Proteins in cerebrospinal fluid of young adult wild-type mice

Cerebrospinal fluid was collected from wild-type mice at three months of age, digested with trypsin without depletion of abundant proteins, and analysed by label-free mass spectrometry. These animals are the controls for a line that expresses a Parkinson's disease mutant of human alpha-synuclein in neurons.

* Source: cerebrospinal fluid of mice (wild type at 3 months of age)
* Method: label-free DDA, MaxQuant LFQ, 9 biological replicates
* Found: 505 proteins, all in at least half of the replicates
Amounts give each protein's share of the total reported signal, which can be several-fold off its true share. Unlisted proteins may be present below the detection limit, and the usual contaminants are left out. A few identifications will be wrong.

gene,protein id,name,share (ppm)
Alb,P07724,Albumin,460000
Tf,Q921I1,Serotransferrin,120000
Ptgds,O09114,Prostaglandin-H2 D-isomerase,100000
Enpp2,Q9R1E6,Autotaxin,32000
Cst3,P21460,Cystatin-C,27000
Ttr,P07309,Transthyretin,25000
Chgb,P16014,Secretogranin-1,13000
Sparcl1,P70663,SPARC-like protein 1,12000
Clu,Q06890,Clusterin,10000
Pcsk1n,Q9QXV0,ProSAAS,6900
Ahsg,P29699,Alpha-2-HS-glycoprotein,6500
Hpx,Q91X72,Hemopexin,6200
Apoe,P08226,Apolipoprotein E,6100
App,P12023,Amyloid-beta precursor protein,5900
Scg3,P47867,Secretogranin-3,5700
Cfh,P06909,Complement factor H,5500
Gsn,P13020,Gelsolin,5400
C3,P01027,Complement C3,4900
Gc,P21614,Vitamin D-binding protein,4800
Aplp1,Q03157,Amyloid beta precursor like protein 1,4300
Fn1,P11276,Fibronectin,3800
Igfbp2,P47877,Insulin-like growth factor-binding protein 2,3700
Cp,Q61147,Ceruloplasmin,3700
Chga,P26339,Chromogranin-A,3700
Plg,P20918,Plasminogen,3500
Kng1,O08677,Kininogen-1,3300
Ces1c,P23953,Carboxylesterase 1C,2600
Sod1,P08228,Superoxide dismutase [Cu-Zn],2500
Serpina3k,P07759,Serine protease inhibitor A3K,2500
Scg2,Q03517,Secretogranin-2,2300
Apod,P51910,Apolipoprotein D,2300
Vtn,P29788,Vitronectin,2200
Apoa1,Q00623,Apolipoprotein A-I,2200
A2m,Q6GQT1,Alpha-2-macroglobulin-P,2000
Scg5,P12961,Neuroendocrine protein 7B2,1800
Serpina1d,Q00897,Alpha-1-antitrypsin 1-4,1700
Ncam1,P13595,Neural cell adhesion molecule 1,1700
Agt,P11859,Angiotensinogen,1500
C4b,P01029,Complement C4-B,1500
Hexb,P20060,Beta-hexosaminidase subunit beta,1400
B2m,P01887,Beta-2-microglobulin,1300
Serpinc1,P32261,Antithrombin-III,1200
Cdh2,P15116,Cadherin-2,1200
Serpina1e,Q00898,Alpha-1-antitrypsin 1-5,1200
Apoa4,P06728,Apolipoprotein A-IV,1200
Nrcam,Q810U4,Neuronal cell adhesion molecule,1100
Apoh,Q01339,Beta-2-glycoprotein 1,1100
P01864,P01864,Ig gamma-2A chain C region secreted form,1100
Igf2,P09535,Insulin-like growth factor 2,1100
Fga,E9PV24,Fibrinogen alpha chain,1000
Cfd,P03953,Complement factor D,990
Cfb,P04186,Complement factor B,990
Igfbp6,P47880,Insulin-like growth factor-binding protein 6,990
Ighg2b,P01867,Immunoglobulin heavy constant gamma 2B,920
Cntn1,P12960,Contactin-1,920
Col1a1,P11087,Collagen alpha-1(I) chain,900
Hba,P01942,Hemoglobin subunit alpha,880
Uba52/Rps27a/Ubb/…,P62984,Ubiquitin-ribosomal protein eL40 fusion protein,830
Cpe,Q00493,Carboxypeptidase E,810
Serpina1b,P22599,Alpha-1-antitrypsin 1-2,800
Penk,P22005,Proenkephalin-A,790
Ctsb,P10605,Cathepsin B,780
Dkk3,Q9QUN9,Dickkopf-related protein 3,770
Mug1,P28665,Murinoglobulin-1,740
Nucb1,Q02819,Nucleobindin-1,740
Pzp,Q61838,Pregnancy zone protein,730
Aplp2,Q06335,Amyloid beta precursor like protein 2,730
Fbln1,Q08879,Fibulin-1,730
Aldoa,P05064,Fructose-bisphosphate aldolase A,720
Bcan,Q61361,Brevican core protein,720
Serpinf2,Q61247,Alpha-2-antiplasmin,720
Clstn1,Q9EPL2,Calsyntenin-1,710
Fetub,Q9QXC1,Fetuin-B,700
Nell2,Q61220,Protein kinase C-binding protein NELL2,700
Clstn3,Q99JH7,Calsyntenin-3,690
Prnp,P04925,Major prion protein,690
Ntm,Q99PJ0,Neurotrimin,690
Lsamp,Q8BLK3,Limbic system-associated membrane protein,690
Sez6l2,Q4V9Z5,Seizure 6-like protein 2,680
Serping1,P97290,Plasma protease C1 inhibitor,650
Pam,P97467,Peptidyl-glycine alpha-amidating monooxygenase,650
Sema7a,Q9QUR8,Semaphorin-7A,650
Efemp1,Q8BPB5,EGF-containing fibulin-like extracellular matrix protein 1,640
Fgb,Q8K0E8,Fibrinogen beta chain,620
Serpinf1,P97298,Pigment epithelium-derived factor,620
Inhca,Q9DBD0,Inhibitor of carbonic anhydrase,610
Pkm,P52480,Pyruvate kinase PKM,590
F2,P19221,Prothrombin,580
Rbp4,Q00724,Retinol-binding protein 4,570
Ptprn2,P80560,Receptor-type tyrosine-protein phosphatase N2,570
Ctsl,P06797,Procathepsin L,560
Ighg1,P01868,Ig gamma-1 chain C region secreted form,560
Sparc,P07214,SPARC,560
Coch,Q62507,Cochlin,540
Igfbp4,P47879,Insulin-like growth factor-binding protein 4,540
Pla2g7,Q60963,Platelet-activating factor acetylhydrolase,540
Chl1,P70232,Neural cell adhesion molecule L1-like protein,530
Pcolce,Q61398,Procollagen C-endopeptidase enhancer 1,520
Got1,P05201,"Aspartate aminotransferase, cytoplasmic",520
Hrg,Q9ESB3,Histidine-rich glycoprotein,510
Afm,O89020,Afamin,510
Hcrt,O55241,Hypocretin neuropeptide precursor,490
Qsox1,Q8BND5,Sulfhydryl oxidase 1,480
Ogn,Q62000,Mimecan,480
Fgg,Q8VCM7,Fibrinogen gamma chain,460
Spp1,P10923,Osteopontin,450
Ly6h,Q9WUC3,Lymphocyte antigen 6H,440
Ppia,P17742,Peptidyl-prolyl cis-trans isomerase A,440
Igfbp5,Q07079,Insulin-like growth factor-binding protein 5,410
Crtac1,Q8R555,Cartilage acidic protein 1,400
Hbb-b1,P02088,Hemoglobin subunit beta-1,390
Cfi,Q61129,Complement factor I,380
Pianp,Q6P1B3,PILR alpha-associated neural protein,370
Igfbp3,P47878,Insulin-like growth factor-binding protein 3,360
Sorl1,O88307,Sortilin-related receptor,360
Fstl1,Q62356,Follistatin-related protein 1,350
Ctsz,Q9WUU7,Cathepsin Z,340
F5,O88783,Coagulation factor V,340
Cntn2,Q61330,Contactin-2,320
Fam3c,Q91VU0,Protein FAM3C,320
Thy1,P01831,Thy-1 membrane glycoprotein,310
Aebp1,Q640N1,Adipocyte enhancer-binding protein 1,310
Psap,Q61207,Prosaposin,300
Ecm1,Q61508,Extracellular matrix protein 1,300
Pik3ip1,Q7TMJ8,Phosphoinositide-3-kinase-interacting protein 1,290
Clec3b,P43025,Tetranectin,290
Pltp,P55065,Phospholipid transfer protein,290
Tpi1,P17751,Triosephosphate isomerase,280
Pvalb,P32848,Parvalbumin alpha,280
Rnase4,Q9JJH1,Ribonuclease 4,280
Serpina3n,Q91WP6,Serine protease inhibitor A3N,270
P03987,P03987,Ig gamma-3 chain C region,270
Dbi,P31786,Acyl-CoA-binding protein,270
Ca3,P16015,Carbonic anhydrase 3,260
Ctss,O70370,Cathepsin S,260
Orm1,Q60590,Alpha-1-acid glycoprotein 1,260
Nptx1,Q62443,Neuronal pentraxin-1,260
Gapdh,P16858,Glyceraldehyde-3-phosphate dehydrogenase,260
Lyz2,P08905,Lysozyme C-2,250
Sod3,O09164,Extracellular superoxide dismutase [Cu-Zn],240
Col1a2,Q01149,Collagen alpha-2(I) chain,240
Eno3,P21550,Beta-enolase,230
Nptxr,Q99J85,Neuronal pentraxin receptor,230
Itih2,Q61703,Inter-alpha-trypsin inhibitor heavy chain H2,210
Ptprz1,B9EKR1,Receptor-type tyrosine-protein phosphatase zeta,210
Timp2,P25785,Metalloproteinase inhibitor 2,210
Igfbp7,Q61581,Insulin-like growth factor-binding protein 7,200
Lum,P51885,Lumican,200
Ecrg4,Q99LS0,Augurin,200
Vstm2a,Q8R0A6,V-set and transmembrane domain-containing protein 2A,190
Gm2a,Q60648,Ganglioside GM2 activator,190
Pnoc,Q64387,Prepronociceptin,190
Ccn3,Q64299,CCN family member 3,190
Vim,P20152,Vimentin,190
Eno1,P17182,Alpha-enolase,190
Myoc,O70624,Myocilin,180
Nrxn3,Q6P9K9,Neurexin-3,180
Cdh13,Q9WTR5,Cadherin-13,180
Chi3l1,Q61362,Chitinase-3-like protein 1,180
Edn3,P48299,Endothelin-3,180
Mup1,P11588,Major urinary protein 1,180
Igkc,P01837,Immunoglobulin kappa constant,170
Cacna2d1,O08532,Voltage-dependent calcium channel subunit alpha-2/delta-1,170
Pros1,Q08761,Vitamin K-dependent protein S,170
Hp,Q61646,Haptoglobin,170
Ldhb,P16125,L-lactate dehydrogenase B chain,170
Sst,P60041,Somatostatin,170
Lgals3bp,Q07797,Galectin-3-binding protein,170
C1qb,P14106,Complement C1q subcomponent subunit B,160
Man2b1,O09159,Lysosomal alpha-mannosidase,160
Igf1,P05017,Insulin-like growth factor 1,160
P06330,P06330,Ig heavy chain V region AC38 205.12,160
Celsr2,Q9R0M0,Cadherin EGF LAG seven-pass G-type receptor 2,150
Man1a1,P45700,"Mannosyl-oligosaccharide 1,2-alpha-mannosidase IA",150
Csf1r,P09581,Macrophage colony-stimulating factor 1 receptor,150
Nid1,P10493,Nidogen-1,150
Ncan,P55066,Neurocan core protein,140
Ckb,Q04447,Creatine kinase B-type,140
Egfr,Q01279,Epidermal growth factor receptor,140
Mb,P04247,Myoglobin,140
Atp6ap1,Q9R1Q9,V-type proton ATPase subunit S1,140
Hspg2,Q05793,Basement membrane-specific heparan sulfate proteoglycan core protein,140
Tnfrsf21,Q9EPU5,Tumor necrosis factor receptor superfamily member 21,130
Sez6l,Q6P1D5,Seizure 6-like protein,130
Tcn2,O88968,Transcobalamin-2,130
Gpld1,O70362,Phosphatidylinositol-glycan-specific phospholipase D,130
Fmod,P50608,Fibromodulin,130
Lrp1,Q91ZX7,Prolow-density lipoprotein receptor-related protein 1,130
Cadm4,Q8R464,Cell adhesion molecule 4,130
Col3a1,P08121,Collagen alpha-1(III) chain,130
Itih5,Q8BJD1,Inter-alpha-trypsin inhibitor heavy chain H5,130
C8a,Q8K182,Complement component C8 alpha chain,120
Npdc1,Q64322,Neural proliferation differentiation and control protein 1,120
Dag1,Q62165,Dystroglycan 1,120
Serpind1,P49182,Heparin cofactor 2,120
Efnb3,O35393,Ephrin-B3,120
Il1rap,Q61730,Interleukin-1 receptor accessory protein,120
Negr1,Q80Z24,Neuronal growth regulator 1,120
Metrn,Q8C1Q4,Meteorin,120
Mdh1,P14152,"Malate dehydrogenase, cytoplasmic",120
Hspa5,P20029,Endoplasmic reticulum chaperone BiP,120
Mgp,P19788,Matrix Gla protein,120
Ltbp4,Q8K4G1,Latent-transforming growth factor beta-binding protein 4,120
Reln,Q60841,Reelin,110
Nppc,Q61839,C-type natriuretic peptide,110
Pgam2,O70250,Phosphoglycerate mutase 2,110
Lamb2,Q61292,Laminin subunit beta-2,110
Epdr1,Q99M71,Mammalian ependymin-related protein 1,110
Nfasc,Q810U3,Neurofascin,110
Nrxn1,Q9CS84,Neurexin-1,110
Pebp1,P70296,Phosphatidylethanolamine-binding protein 1,110
Dcn,P28654,Decorin,110
Cpq,Q9WVJ3,Carboxypeptidase Q,100
Ly86,O88188,Lymphocyte antigen 86,100
Cadm3,Q99N28,Cell adhesion molecule 3,100
Ambp,Q07456,Protein AMBP,100
Dpt,Q9QZZ6,Dermatopontin,100
Efemp2,Q9WVJ9,EGF-containing fibulin-like extracellular matrix protein 2,100
Sorcs2,Q9EPR5,VPS10 domain-containing receptor SorCS2,100
Epha4,Q03137,Ephrin type-A receptor 4,100
Spon1,Q8VCC9,Spondin-1,100
Lfng,O09010,"Beta-1,3-N-acetylglucosaminyltransferase lunatic fringe",99
Calr,P14211,Calreticulin,98
Mup2,P11589,Major urinary protein 2,97
Ctsa,P16675,Lysosomal protective protein,96
Mup17,B5X0G2,Major urinary protein 17,96
Lamc1,P02468,Laminin subunit gamma-1,96
Rnase1,P00683,Ribonuclease pancreatic,95
Gpr37,Q9QY42,Prosaposin receptor GPR37,94
Plxdc2,Q9DC11,Plexin domain-containing protein 2,94
Pglyrp1,O88593,Peptidoglycan recognition protein 1,92
Prrt3,Q6PE13,Proline-rich transmembrane protein 3,92
Sez6,Q7TSK2,Seizure protein 6,92
Fgfr1,P16092,Fibroblast growth factor receptor 1,90
Adamts1,P97857,A disintegrin and metalloproteinase with thrombospondin motifs 1,90
Hspa8,P63017,Heat shock cognate 71 kDa protein,89
Heg1,E9Q7X6,Protein HEG homolog 1,89
C9,P06683,Complement component C9,89
Brat1,Q8C3R1,Integrator complex assembly factor BRAT1,85
Spock2,Q9ER58,Testican-2,85
P01631,P01631,Ig kappa chain V-II region 26-10,84
Itih3,Q61704,Inter-alpha-trypsin inhibitor heavy chain H3,83
Cx3cl1,O35188,Fractalkine,83
C8b,Q8BH35,Complement component C8 beta chain,83
C1qc,Q02105,Complement C1q subcomponent subunit C,83
C2,P21180,Complement C2,82
Neo1,P97798,Neogenin,81
Pgk1,P09411,Phosphoglycerate kinase 1,81
Tgfbi,P82198,Transforming growth factor-beta-induced protein ig-h3,81
Ace,P09470,Angiotensin-converting enzyme,81
Dner,Q8JZM4,Delta and Notch-like epidermal growth factor-related receptor,80
Prg4,Q9JM99,Proteoglycan 4,79
Apoa2,P09813,Apolipoprotein A-II,78
Omg,Q63912,Oligodendrocyte-myelin glycoprotein,78
F12,Q80YC5,Coagulation factor XII,76
Serpina6,Q06770,Corticosteroid-binding globulin,75
Pdia3,P27773,Protein disulfide-isomerase A3,75
Itih4,A6X935,"Inter alpha-trypsin inhibitor, heavy chain 4",74
Gfra2,O08842,GDNF family receptor alpha-2,74
C1qa,P98086,Complement C1q subcomponent subunit A,73
Cadm1,Q8R5M8,Cell adhesion molecule 1,70
Azgp1,Q64726,Zinc-alpha-2-glycoprotein,70
Nid2,O88322,Nidogen-2,69
Klkb1,P26262,Plasma kallikrein,69
Ywhaz,P63101,14-3-3 protein zeta/delta,68
Ptprn,Q60673,Receptor-type tyrosine-protein phosphatase-like N,68
Selenop,P70274,Selenoprotein P,67
Basp1,Q91XV3,Brain acid soluble protein 1,67
Fbln5,Q9WVH9,Fibulin-5,67
Cfp,P11680,Properdin,66
Pcsk2,P21661,Neuroendocrine convertase 2,66
Amy1,P00687,Alpha-amylase 1,64
Ncam2,O35136,Neural cell adhesion molecule 2,64
Nptn,P97300,Neuroplastin,64
Megf10,Q6DIB5,Multiple epidermal growth factor-like domains protein 10,64
Eef1a1/Eef1a2,P10126,Elongation factor 1-alpha 1,64
Tmsb10,Q6ZWY8,Thymosin beta-10,64
Eno2,P17183,Gamma-enolase,63
Pmch,P56942,Pro-MCH,61
Olfml3,Q8BK62,Olfactomedin-like protein 3,60
Alcam,Q61490,CD166 antigen,60
Gas6,Q61592,Growth arrest-specific protein 6,60
Sorcs3,Q8VI51,VPS10 domain-containing receptor SorCS3,59
Nicol1,Q3UR78,NELL2-interacting cell ontogeny regulator 1,59
L1cam,P11627,Neural cell adhesion molecule L1,59
Ighm,P01872,Immunoglobulin heavy constant mu,57
Ang,P21570,Angiogenin,55
Lbp,Q61805,Lipopolysaccharide-binding protein,54
Plod1,Q9R0E2,"Procollagen-lysine,2-oxoglutarate 5-dioxygenase 1",53
Lman2,Q9DBH5,Vesicular integral-membrane protein VIP36,53
Crip1,P63254,Cysteine-rich protein 1,53
Robo1,O89026,Roundabout homolog 1,52
Spock1,Q62288,Testican-1,52
Hsp90b1,P08113,Endoplasmin,51
C5,P06684,Complement C5,50
Htra1,Q9R118,Serine protease HTRA1,50
Ldha,P06151,L-lactate dehydrogenase A chain,50
Plxnb2,B2RXS4,Plexin-B2,50
Vstm2b,Q9JME9,V-set and transmembrane domain-containing protein 2B,50
Igkv12-41,P01635,Immunoglobulin kappa chain variable 12-41,50
Mfap5,Q9QZJ6,Microfibrillar-associated protein 5,50
Frrs1l,B1AXV0,DOMON domain-containing protein FRRS1L,50
Tmsb4x,P20065,Thymosin beta-4,49
Cspg5,Q71M36,Chondroitin sulfate proteoglycan 5,49
Mfge8,P21956,Lactadherin,48
Gpc1,Q9QZF2,Glypican-1,48
Pi16,Q9ET66,Peptidase inhibitor 16,47
Serpini1,O35684,Neuroserpin,47
Gstp1/Gstp2,P19157,Glutathione S-transferase P 1,46
Ctla2a,P12399,Protein CTLA-2-alpha,45
Rarres2,Q9DD06,Retinoic acid receptor responder protein 2,45
Rgma,Q6PCX7,Repulsive guidance molecule A,45
Enpp5,Q9EQG7,Ectonucleotide pyrophosphatase/phosphodiesterase family member 5,45
Olfm1,O88998,Noelin,45
Adgrl1,Q80TR1,Adhesion G protein-coupled receptor L1,45
Pcsk1,P63239,Neuroendocrine convertase 1,44
Ctsd,P18242,Cathepsin D,43
Pgm1,Q9D0F9,Phosphoglucomutase-1,43
Adamts4,Q8BNJ2,A disintegrin and metalloproteinase with thrombospondin motifs 4,43
Cycs,P62897,"Cytochrome c, somatic",42
Ca2,P00920,Carbonic anhydrase 2,41
Adamts2,Q8C9W3,A disintegrin and metalloproteinase with thrombospondin motifs 2,41
Mmp2,P33434,72 kDa type IV collagenase,41
Scn4b,Q7M729,Sodium channel regulatory subunit beta-4,40
Sdf4,Q61112,45 kDa calcium-binding protein,39
Igkv6-17,P01633,Immunoglobulin kappa chain variable 6-17,39
C1ra/C1rb,Q8CG16,Complement C1r-A subcomponent,38
Selenbp1/Selenbp2,P17563,Methanethiol oxidase,38
Wfdc2,Q9DAU7,WAP four-disulfide core domain protein 2,37
Ctbs,Q8R242,Di-N-acetylchitobiase,36
P4hb,P09103,Protein disulfide-isomerase,36
Fam20c,Q5MJS3,Extracellular serine/threonine protein kinase FAM20C,36
Islr,Q6GU68,Immunoglobulin superfamily containing leucine-rich repeat protein,36
Ucma,Q14BU0,Unique cartilage matrix-associated protein,36
Ifnar2,O35664,Interferon alpha/beta receptor 2,35
Aamdc,Q8R0P4,Mth938 domain-containing protein,35
Spock3,Q8BKV0,Testican-3,34
Sema6d,Q76KF0,Semaphorin-6D,34
Prap1,Q80XD8,Proline-rich acidic protein 1,34
Lama2,Q60675,Laminin subunit alpha-2,34
Park7,Q99LX0,Parkinson disease protein 7 homolog,33
B4gat1,Q8BWP8,"Beta-1,4-glucuronyltransferase 1",33
Lgmn,O89017,Legumain,32
Tmem132a,Q922P8,Transmembrane protein 132A,32
Mrc2,Q64449,C-type mannose receptor 2,32
Ptprd,Q64487,Receptor-type tyrosine-protein phosphatase delta,31
Lifr,P42703,Leukemia inhibitory factor receptor,31
Ganab,Q8BHN3,Neutral alpha-glucosidase AB,31
Cant1,Q8VCF1,Soluble calcium-activated nucleotidase 1,31
Ptprg,Q05909,Receptor-type tyrosine-protein phosphatase gamma,31
Npc2,Q9Z0J0,NPC intracellular cholesterol transporter 2,31
Fgl2,P12804,Fibroleukin,31
Ccn2,P29268,CCN family member 2,31
Cgref1,Q8R1U2,Cell growth regulator with EF hand domain protein 1,31
Trh,Q62361,Pro-thyrotropin-releasing hormone,30
Mydgf,Q9CPT4,Myeloid-derived growth factor,30
Lag3,Q61790,Lymphocyte activation gene 3 protein,30
Cfl1,P18760,Cofilin-1,30
Scube1,Q6NZL8,"Signal peptide, CUB and EGF-like domain-containing protein 1",30
Cntfr,O88507,Ciliary neurotrophic factor receptor subunit alpha,30
Btd,Q8CIF4,Biotinidase,30
Acan,Q61282,Aggrecan core protein,30
Fxyd2,Q04646,Sodium/potassium-transporting ATPase subunit gamma,29
P01638,P01638,Ig kappa chain V-V region L6,29
Ptma,P26350,Prothymosin alpha,29
Cadm2,Q8BLQ9,Cell adhesion molecule 2,29
Oaf,Q8QZR4,Out at first protein homolog,28
Agrn,A2ASQ1,Agrin,28
Itih1,Q61702,Inter-alpha-trypsin inhibitor heavy chain H1,28
Lcat,P16301,Phosphatidylcholine-sterol acyltransferase,27
Cpb2,Q9JHH6,Carboxypeptidase B2,27
Man2b2,O54782,Epididymis-specific alpha-mannosidase,27
Rgmb,Q7TQ33,Repulsive guidance molecule B,27
Wfikkn2,Q7TQN3,"WAP, Kazal, immunoglobulin, Kunitz and NTR domain-containing protein 2",27
Msn,P26041,Moesin,26
Cntn4,Q69Z26,Contactin-4,26
Acta1/Actc1/Actg2/…,P68134,"Actin, alpha skeletal muscle",25
Lrrc4b,P0C192,Leucine-rich repeat-containing protein 4B,25
Ndrg4,Q8BTG7,Protein NDRG4,25
Fgfr3,Q61851,Fibroblast growth factor receptor 3,25
Arhgdia,Q99PT1,Rho GDP-dissociation inhibitor 1,25
C1s1/C1s2,Q8CG14,Complement C1s-1 subcomponent,25
Nrn1,Q8CFV4,Neuritin,25
Hgfac,Q9R098,Hepatocyte growth factor activator serine protease,24
Cpn2,Q9DBB9,Carboxypeptidase N subunit 2,24
Ache,P21836,Acetylcholinesterase,24
Relt,Q8BX43,Tumor necrosis factor receptor superfamily member 19L,24
Tkt,P40142,Transketolase,24
Ids,Q08890,Iduronate 2-sulfatase,23
P01843,P01843,Ig lambda-1 chain C region,23
Grn,P28798,Progranulin,23
Mdh2,P08249,"Malate dehydrogenase, mitochondrial",23
Vcam1,P29533,Vascular cell adhesion protein 1,23
Lgals1,P16045,Galectin-1,23
Atp6ap2,Q9CYN9,Renin receptor,23
Calca,Q99JA0,Calcitonin gene-related peptide 1,22
Npy,P57774,Pro-neuropeptide Y,22
Spint2,Q9WU03,Kunitz-type protease inhibitor 2,22
Lama4,P97927,Laminin subunit alpha-4,22
Minpp1,Q9Z2L6,Multiple inositol polyphosphate phosphatase 1,22
Cdh11,P55288,Cadherin-11,22
Glul,P15105,Glutamine synthetase,22
Cartpt,P56388,Cocaine- and amphetamine-regulated transcript protein,22
Gstm1,P10649,Glutathione S-transferase Mu 1,21
Fbln2,P37889,Fibulin-2,21
Ggh,Q9Z0L8,Gamma-glutamyl hydrolase,21
Kcne5,Q9QZ26,Potassium voltage-gated channel subfamily E regulatory beta subunit 5,21
Serpine2,Q07235,Glia-derived nexin,21
Cdh5,P55284,Cadherin-5,20
Cd44,P15379,CD44 antigen,20
Gns,Q8BFR4,N-acetylglucosamine-6-sulfatase,20
Aldoc,P05063,Fructose-bisphosphate aldolase C,20
Tyro3,P55144,Tyrosine-protein kinase receptor TYRO3,20
Igsf1,Q7TQA1,Immunoglobulin superfamily member 1,20
Ak1,Q9R0Y5,Adenylate kinase isoenzyme 1,20
Csf1,P07141,Macrophage colony-stimulating factor 1,20
Dpysl2,O08553,Dihydropyrimidinase-related protein 2,20
Rnaset2,Q9CQ01,Ribonuclease T2,20
Slc39a6,Q8C145,Zinc transporter ZIP6,19
Asah2,Q9JHE3,Neutral ceramidase,19
Fkbp1a,P26883,Peptidyl-prolyl cis-trans isomerase FKBP1A,19
Ywhae,P62259,14-3-3 protein epsilon,19
Pdyn,O35417,Proenkephalin-B,19
Man2a2,Q8BRK9,Alpha-mannosidase 2x,19
Nsg1,Q62092,Neuronal vesicle trafficking-associated protein 1,18
Gpi,P06745,Glucose-6-phosphate isomerase,18
Olfml2a,Q8BHP7,Olfactomedin-like protein 2A,18
C8g,Q8VCG4,Complement component C8 gamma chain,18
Pgam1,Q9DBJ1,Phosphoglycerate mutase 1,17
Adam22,Q9R1V6,Disintegrin and metalloproteinase domain-containing protein 22,17
Arsa,P50428,Arylsulfatase A,17
Adam23,Q9R1V7,Disintegrin and metalloproteinase domain-containing protein 23,17
Sorcs1,Q9JLC4,VPS10 domain-containing receptor SorCS1,17
Tppp3,Q9CRB6,Tubulin polymerization-promoting protein family member 3,17
Dstn,Q9R0P5,Destrin,17
Hmgb1,P63158,High mobility group protein B1,17
Gaa,P70699,Lysosomal alpha-glucosidase,17
Tgfb2,P27090,Transforming growth factor beta-2 proprotein,17
Mif,P34884,Macrophage migration inhibitory factor,17
Akr1b1,P45376,Aldo-keto reductase family 1 member B1,17
Lamp1,P11438,Lysosome-associated membrane glycoprotein 1,16
Myl1,P05977,"Myosin light chain 1/3, skeletal muscle isoform",16
Prkcsh,O08795,Glucosidase 2 subunit beta,16
Taldo1,Q93092,Transaldolase,16
Vip,P32648,VIP peptides,16
Eef2,P58252,Elongation factor 2,16
Col18a1,P39061,Collagen alpha-1(XVIII) chain,15
Phpt1,Q9DAK9,14 kDa phosphohistidine phosphatase,15
Smoc1,Q8BLY1,SPARC-related modular calcium-binding protein 1,15
Serpina1a,P07758,Alpha-1-antitrypsin 1-1,15
Lingo1,Q9D1T0,Leucine-rich repeat and immunoglobulin-like domain-containing nogo receptor-interacting protein 1,15
Bmp1,P98063,Bone morphogenetic protein 1,15
Ptprs,B0V2N1,Receptor-type tyrosine-protein phosphatase S,15
Avp,P35455,Vasopressin-neurophysin 2-copeptin,14
Atox1,O08997,Copper transport protein ATOX1,14
Ighv3-6,P18531,Ig heavy chain V region 3-6,14
Fbn1,Q61554,Fibrillin-1,14
Acyp1,P56376,Acylphosphatase-1,13
Gda,Q9R111,Guanine deaminase,13
Serpinb6,Q60854,Serpin B6,13
Iglon5,Q8HW98,IgLON family member 5,13
Aldh1a2,Q62148,Retinal dehydrogenase 2,12
Anxa2,P07356,Annexin A2,12
Prdx6,O08709,Peroxiredoxin-6,12
Prdx2,Q61171,Peroxiredoxin-2,12
Anxa5,P48036,Annexin A5,12
Gpx3,P46412,Glutathione peroxidase 3,12
Wdr1,O88342,WD repeat-containing protein 1,11
Gsta4,P24472,Glutathione S-transferase A4,11
Lyve1,Q8BHC0,Lymphatic vessel endothelial hyaluronic acid receptor 1,11
Sema4b,Q62179,Semaphorin-4B,11
Ctso,Q8BM88,Cathepsin O,11
Col6a1,Q04857,Collagen alpha-1(VI) chain,11
Cntn6,Q9JMB8,Contactin-6,11
Cxcl16,Q8BSU2,C-X-C motif chemokine 16,10
Ctsh,P49935,Pro-cathepsin H,10
Akr1a1,Q9JII6,Aldo-keto reductase family 1 member A1,10
Hsp90ab1,P11499,Heat shock protein HSP 90-beta,9.5
Tpm4,Q6IRU2,Tropomyosin alpha-4 chain,9.4
Acyp2,P56375,Acylphosphatase-2,8.8
Pygm,Q9WUB3,"Glycogen phosphorylase, muscle form",8.6
Colec12,Q8K4Q8,Collectin-12,8.2
Ap2b1,Q9DBG3,AP-2 complex subunit beta,8.2
Col4a1,P02463,Collagen alpha-1(IV) chain,8.1
Pld3,O35405,5'-3' exonuclease PLD3,7.5
Ywhag,P61982,14-3-3 protein gamma,7.3
C1qtnf5,Q8K479,Complement C1q tumor necrosis factor-related protein 5,7.2
Prdx1,P35700,Peroxiredoxin-1,6.9
Rac1/Rac3,P63001,Ras-related C3 botulinum toxin substrate 1,6.8
F13b,Q07968,Coagulation factor XIII B chain,6.8
Capg,P24452,Macrophage-capping protein,6.7
Ran,P62827,GTP-binding nuclear protein Ran,6.6
P01878,P01878,Ig alpha chain C region,6.4
Cotl1,Q9CQI6,Coactosin-like protein,6.3
Comp,Q9R0G6,Cartilage oligomeric matrix protein,6.2
Omd,O35103,Osteomodulin,5.5
Aldh1a1,P24549,Aldehyde dehydrogenase 1A1,4.8
Rdx,P26043,Radixin,4.5
Prdx5,P99029,"Peroxiredoxin-5, mitochondrial",4.2
Rpl13,P47963,Large ribosomal subunit protein eL13,3.6
Sptbn1,Q62261,"Spectrin beta chain, non-erythrocytic 1",3.5
Trem2,Q99NH8,Triggering receptor expressed on myeloid cells 2,3.1
Rbp1,Q00915,Retinol-binding protein 1,3.1
Sptan1,P16546,"Spectrin alpha chain, non-erythrocytic 1",2.9
Nefm,P08553,Neurofilament medium polypeptide,0.37

Albumin and serotransferrin lead the list, followed by prostaglandin-H2 D-isomerase, autotaxin, cystatin-C and transthyretin; prostaglandin-H2 D-isomerase, cystatin-C and transthyretin are classic CSF proteins made in the brain and choroid plexus. Neuronal secretory proteins such as the secretogranins, chromogranin-A and ProSAAS are also prominent. Many proteins that also circulate in plasma (hemopexin, fetuin, complement) are present, as expected since some blood proteins pass into CSF.